## Bordetella pertussis purC – Phosphoribosylaminoimidazole-succinocarboxamide synthase

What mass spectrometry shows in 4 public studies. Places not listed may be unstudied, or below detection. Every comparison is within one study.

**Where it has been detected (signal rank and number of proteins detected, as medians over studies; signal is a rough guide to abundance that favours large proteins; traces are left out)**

cultured cells [#450 of 1500 (4 studies, 120 to 570)]

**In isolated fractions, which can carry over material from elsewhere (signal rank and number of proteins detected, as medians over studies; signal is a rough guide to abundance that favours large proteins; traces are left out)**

cultured cells, culture medium [#200 of 710 (1 study)]

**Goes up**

iron-depleted vs iron-replete medium, wild type — Bordetella pertussis Tohama I cultured in Steiner-Scholte medium — 3.4x (n=4)

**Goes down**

hfq deletion vs wild type, both in iron-depleted medium — Bordetella pertussis Tohama I cultured in Steiner-Scholte medium — 2.5x (n=4)